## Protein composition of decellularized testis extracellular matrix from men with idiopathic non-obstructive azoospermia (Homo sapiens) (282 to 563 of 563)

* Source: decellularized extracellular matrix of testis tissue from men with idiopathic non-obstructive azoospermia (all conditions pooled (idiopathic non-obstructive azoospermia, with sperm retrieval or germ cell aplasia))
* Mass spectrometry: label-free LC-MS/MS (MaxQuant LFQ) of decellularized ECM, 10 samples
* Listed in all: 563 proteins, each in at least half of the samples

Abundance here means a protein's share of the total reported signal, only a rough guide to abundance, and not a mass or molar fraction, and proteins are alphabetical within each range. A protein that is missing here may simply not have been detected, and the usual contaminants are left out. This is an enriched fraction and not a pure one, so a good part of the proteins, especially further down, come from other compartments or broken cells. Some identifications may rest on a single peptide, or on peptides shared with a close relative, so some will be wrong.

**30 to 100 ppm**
ABCD3: usual location: peroxisome; ABI3BP: usual location: secreted; ACAT1: usual location: mitochondrion; ACTR2: usual location: cytoplasm and cytoskeleton; AFG3L2: usual location: mitochondrion; AIMP2: usual location: cytoplasm and cytosol; ALDH3A2/ALDH3B1/ALDH3A1: usual location: microsome membrane and endoplasmic reticulum; ANXA2/ANXA2P2: usual location: secreted and extracellular space; AP2A1/AP2A2: usual location: cell membrane and membrane; APOOL: usual location: mitochondrion; ARPC2: usual location: cytoplasm and cytoskeleton; ARPC4: usual location: cytoplasm and cytoskeleton; ATP5MG/ATP5MGL: usual location: mitochondrion; ATP6AP1: usual location: endoplasmic reticulum and cytoplasmic vesicle; ATP6AP2: usual location: endoplasmic reticulum and lysosome; BACC1: usual location: nucleus; BSG: usual location: melanosome and cell membrane; C7: usual location: secreted and target cell membrane; C8G: usual location: secreted and target cell membrane; CANX: usual location: endoplasmic reticulum and mitochondrion.
CARMIL1: usual location: cytoplasm and cytoskeleton; CAVIN1: usual location: membrane and caveola; CCT2: usual location: cytoplasm; CCT3: usual location: cytoplasm; CCT6A/CCT6B: usual location: cytoplasm; CHMP1A: usual location: cytoplasm and endosome membrane; CHMP2A: usual location: late endosome membrane and nucleus; CISD2: usual location: endoplasmic reticulum and mitochondrion; CLTA: usual location: cytoplasmic vesicle membrane and membrane; COL21A1: usual location: secreted and extracellular space; COL4A5: usual location: secreted and extracellular space; CORO2A; CYB5R1: usual location: membrane; CYP11A1: usual location: mitochondrion; DAD1: usual location: endoplasmic reticulum; DBT: usual location: mitochondrion; DCTN1: usual location: cytoplasm and cytoskeleton; DDRGK1: usual location: endoplasmic reticulum; DDX3X: usual location: cell membrane and nucleus; DEFA1/DEFA3: usual location: secreted.
DEFB123: usual location: secreted; DERA: usual location: cytoplasm and cytoplasmic granule; DNAJA2: usual location: membrane; DNAJC19: usual location: mitochondrion; EIF3I: usual location: cytoplasm; EMILIN3: usual location: secreted and extracellular space; ENPP6: usual location: cell membrane; ERLIN1/ERLIN2: usual location: endoplasmic reticulum; FAM98A; FBL: usual location: nucleus and nucleolus; FBLN5: usual location: secreted and extracellular space; GAR1: usual location: nucleus and nucleolus; GNAI2/GNAS/GNAL: usual location: cytoplasm and cytoskeleton; GOLM2: usual location: membrane; GPX3: usual location: secreted; HBB/HBD/HBE1/…; HCFC1: usual location: cytoplasm and nucleus; HNRNPC: usual location: nucleus; HNRNPH1/HNRNPH2: usual location: nucleus and nucleoplasm; HNRNPUL2: usual location: nucleus.
HSD17B12: usual location: endoplasmic reticulum; HSP90AB1/HSP90AB2P/HSP90AA1/…: usual location: cytoplasm and melanosome; HSP90B1/HSP90B2P: usual location: endoplasmic reticulum and sarcoplasmic reticulum lumen; HSPA9: usual location: mitochondrion and nucleus; IGHA1/IGHA2: usual location: secreted and cell membrane; IGHG2: usual location: secreted and cell membrane; ITIH4: usual location: secreted; KCTD12: usual location: presynaptic cell membrane and postsynaptic cell membrane; KRT8/KRT7/KRT84: usual location: cytoplasm and nucleus; LEMD2: usual location: nucleus and cytoplasm; MAP4: usual location: cytoplasm and cytoskeleton; MARS1: usual location: cytoplasm and cytosol; MATN2: usual location: secreted; MFF: usual location: mitochondrion and peroxisome; MFGE8: usual location: membrane and secreted; MMP28: usual location: secreted and extracellular space; MTARC2/MTARC1: usual location: mitochondrion and peroxisome; MYL12B/MYL12A; NAALAD2: usual location: cell membrane; NCLN: usual location: endoplasmic reticulum.
NDUFA12: usual location: mitochondrion; NDUFA8: usual location: mitochondrion; NDUFA9: usual location: mitochondrion; NDUFB5: usual location: mitochondrion; NDUFB7: usual location: mitochondrion; NEFL: usual location: cell projection and axon; NOMO2/NOMO3/NOMO1: usual location: endoplasmic reticulum; NOP56: usual location: nucleus and nucleolus; NOP58: usual location: nucleus and nucleolus; NUP210: usual location: nucleus and nuclear pore complex; NUP54: usual location: nucleus and nuclear pore complex; PARP1: usual location: chromosome and nucleus; PCBP1/PCBP3: usual location: nucleus and cytoplasm; PFKL/PFKP: usual location: cytoplasm; PON2: usual location: membrane; PRPF19: usual location: nucleus and nucleoplasm; PRPS2; PSMC2: usual location: cytoplasm; PSMC3: usual location: cytoplasm and nucleus; PSMC5/AFG2A: usual location: cytoplasm and nucleus.
QARS1: usual location: cytoplasm and cytosol; RAB18: usual location: endoplasmic reticulum and Golgi; RAB39A: usual location: cell membrane and cytoplasmic vesicle; RAE1: usual location: cytoplasm and nucleus; RANBP2: usual location: nucleus and nuclear pore complex; RARS1: usual location: cytoplasm and cytosol; RPL10/RPL10L: usual location: cytoplasm; RPL11: usual location: nucleus and nucleolus; RPL12: usual location: cytoplasm; RPL13A/RPL13AP3: usual location: cytoplasm; RPL15: usual location: cytoplasm; RPL17: usual location: cytoplasm; RPL18A: usual location: cytoplasm; RPL21: usual location: cytoplasm and cytosol; RPL24: usual location: cytoplasm; RPL7A: usual location: cytoplasm; RPLP0/RPLP0P6: usual location: nucleus and cytoplasm; RPS13: usual location: cytoplasm and nucleus; RPS15A/ARL6IP1: usual location: cytoplasm and nucleus; RPS23: usual location: cytoplasm and cytosol.
RPS24: usual location: cytoplasm and nucleus; RPS25: usual location: cytoplasm; RPS26/RPS26P11: usual location: cytoplasm and cytosol; RPS27: usual location: cytoplasm and nucleus; RPS3A: usual location: cytoplasm and nucleus; RPS5: usual location: cytoplasm and nucleus; SCP2: usual location: peroxisome and cytoplasm; SEC13: usual location: cytoplasmic vesicle and copii-coated vesicle membrane; SEC22B: usual location: endoplasmic reticulum and Golgi; SEC62: usual location: endoplasmic reticulum; SERPINA3: usual location: secreted; SERPINA5: usual location: secreted and extracellular space; SFXN3: usual location: mitochondrion; SLC25A3: usual location: mitochondrion; SLC25A5: usual location: mitochondrion and membrane; SMC3: usual location: nucleus and chromosome; SNTB2: usual location: membrane and cytoplasmic vesicle; SNU13: usual location: nucleus and nucleolus; SPCS2: usual location: endoplasmic reticulum; SPCS3: usual location: endoplasmic reticulum.
SRSF3: usual location: nucleus and cytoplasm; SSR1: usual location: endoplasmic reticulum; STIM1: usual location: cell membrane and endoplasmic reticulum; STOML2: usual location: cell membrane and mitochondrion; SUN1: usual location: nucleus; SYNE3: usual location: nucleus and rough endoplasmic reticulum; TMED1: usual location: cell membrane and endoplasmic reticulum; TMEM109: usual location: nucleus and endoplasmic reticulum; TNXB: usual location: secreted and extracellular space; TOMM40: usual location: mitochondrion; TOR1AIP1: usual location: nucleus; TPP1: usual location: lysosome and melanosome; TPR: usual location: nucleus and nuclear pore complex; UFL1: usual location: endoplasmic reticulum and cytoplasm; VCP: usual location: cytoplasm and cytosol; WFS1: usual location: endoplasmic reticulum and cytoplasmic vesicle.

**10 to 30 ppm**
ABCD1: usual location: peroxisome and mitochondrion; AP2M1: usual location: cell membrane and membrane; AP3B1: usual location: cytoplasmic vesicle and clathrin-coated vesicle membrane; ARPC5L: usual location: cytoplasm and cytoskeleton; ATP1A1/ATP1A3: usual location: cell membrane and basolateral cell membrane; ATP5PB: usual location: mitochondrion; ATP5PO: usual location: mitochondrion; ATP6V1A: usual location: cytoplasm and cytosol; BAG6: usual location: cytoplasm and cytosol; BRK1: usual location: cytoplasm and cytoskeleton; BST2: usual location: Golgi and cell membrane; C8A: usual location: secreted and target cell membrane; CAP1: usual location: cell membrane; CAPN5; CCAR2: usual location: nucleus and cytoplasm; CCT8: usual location: cytoplasm and cytoskeleton; CD55: usual location: cell membrane and secreted; CFHR1: usual location: secreted; CHD4/CHD5/CHD3: usual location: nucleus and cytoplasm; CLINT1: usual location: cytoplasm and perinuclear region; COL5A1/COL11A1: usual location: secreted and extracellular space; COL5A3: usual location: secreted and extracellular space.
COPE: usual location: cytoplasm and Golgi; CTNND1: usual location: cell junction and adherens junction; CTSD: usual location: lysosome and melanosome; CTTN: usual location: cytoplasm and cytoskeleton; CYB5B: usual location: mitochondrion; DECR2: usual location: peroxisome; DHCR24: usual location: endoplasmic reticulum and Golgi; DKC1: usual location: nucleus and nucleolus; DNAJA1: usual location: membrane and cytoplasm; DNAJC11: usual location: mitochondrion; DNAJC13: usual location: early endosome and early endosome membrane; DNM2/DNM1: usual location: cytoplasm and cytoskeleton; DPM1: usual location: endoplasmic reticulum; DYNC1LI1/DYNC1LI2: usual location: cytoplasm and chromosome; EEF1G; EFEMP1: usual location: secreted and extracellular space; EIF6: usual location: cytoplasm and nucleus; EMILIN2: usual location: secreted and extracellular space; F9: usual location: secreted; GANAB: usual location: endoplasmic reticulum and Golgi; GOT2: usual location: mitochondrion and cell membrane; GTPBP4: usual location: nucleus and nucleolus.
GYG1: usual location: cytoplasm and nucleus; HDAC2: usual location: nucleus and cytoplasm; HNRNPD: usual location: nucleus and cytoplasm; HSD17B4: usual location: peroxisome; HSPD1: usual location: mitochondrion; IGKV3-20: usual location: secreted and cell membrane; IKBIP: usual location: endoplasmic reticulum; KIF5B: usual location: cytoplasm and cytoskeleton; KLC1: usual location: cell projection and growth cone; KLC2: usual location: cytoplasm and cytoskeleton; KRT18/KRT37/KRT36/…: usual location: nucleus and cytoplasm; LMNB1: usual location: nucleus; LOXL4: usual location: secreted and extracellular space; LRRC59: usual location: microsome membrane and endoplasmic reticulum; MACF1: usual location: cytoplasm and cytoskeleton; MBOAT7: usual location: endoplasmic reticulum; MICOS13: usual location: mitochondrion; MMP23B: usual location: endoplasmic reticulum and membrane; MMRN2: usual location: secreted and extracellular space; MTCH1: usual location: mitochondrion; MTCH2: usual location: mitochondrion; NDUFB1: usual location: mitochondrion.
NES; NHP2: usual location: nucleus and nucleolus; NUP62: usual location: nucleus and nuclear pore complex; NUP93: usual location: nucleus and nuclear pore complex; NUP98: usual location: nucleus and nuclear pore complex; OPA1: usual location: mitochondrion; PGAM5: usual location: mitochondrion; PGRMC1: usual location: microsome membrane and smooth endoplasmic reticulum membrane; PLGRKT: usual location: cell membrane; POLR2C: usual location: nucleus; POLR2H: usual location: nucleus and nucleolus; POLR2L: usual location: nucleus and nucleolus; PPIB: usual location: virion and endoplasmic reticulum; PRSS23: usual location: secreted; PSMC1: usual location: cytoplasm and nucleus; PSMD7; RABL3; RALY: usual location: nucleus; RANGAP1: usual location: cytoplasm and nucleus; RBBP7: usual location: nucleus; RPL35A: usual location: cytoplasm; RPS17: usual location: cytoplasm and nucleus.
RPS20: usual location: cytoplasm; RRBP1: usual location: endoplasmic reticulum; SEC11A/SEC11B: usual location: endoplasmic reticulum; SERPINB1/SERPINI2/SERPINB9/…: usual location: secreted and cytoplasm; SLC25A13: usual location: mitochondrion; SLC3A2: usual location: apical cell membrane and cell membrane; SMARCA5: usual location: nucleus and chromosome; SMARCE1: usual location: nucleus; SMCHD1: usual location: chromosome; SNRPD3: usual location: cytoplasm and cytosol; SPP2: usual location: secreted; SRPK2/SRPK1/SRPK3: usual location: cytoplasm and nucleus; STT3A: usual location: endoplasmic reticulum; STX18: usual location: endoplasmic reticulum and Golgi; TJP1: usual location: cell membrane and cell junction; TPM1: usual location: cytoplasm and cytoskeleton; UQCRC2: usual location: mitochondrion; VMA22: usual location: endosome and lysosome; WNT2B: usual location: secreted and extracellular space; WNT6: usual location: secreted and extracellular space.

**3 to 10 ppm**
ACE2: usual location: secreted and cell membrane; APOA4: usual location: secreted; ATP6V0A1: usual location: cytoplasmic vesicle and clathrin-coated vesicle membrane; CKAP5: usual location: cytoplasm and cytoskeleton; COPB2: usual location: cytoplasm and cytosol; DDX21/DDX50: usual location: nucleus and nucleolus; DNAJB6: usual location: cytoplasm and perinuclear region; G6PD: usual location: cytoplasm and cytosol; GJA1: usual location: cell membrane and cell junction; GLUD1/GLUD2: usual location: mitochondrion and endoplasmic reticulum; PSMD11: usual location: nucleus and cytoplasm; RAD50: usual location: nucleus and chromosome; RDX/EZR/MSN: usual location: cell membrane and cytoplasm; REPS1: usual location: membrane and clathrin-coated pit; SVIL: usual location: cell membrane and cytoplasm.

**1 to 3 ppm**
HBA1; LRPPRC: usual location: mitochondrion and nucleus; PDIA6: usual location: endoplasmic reticulum and cell membrane.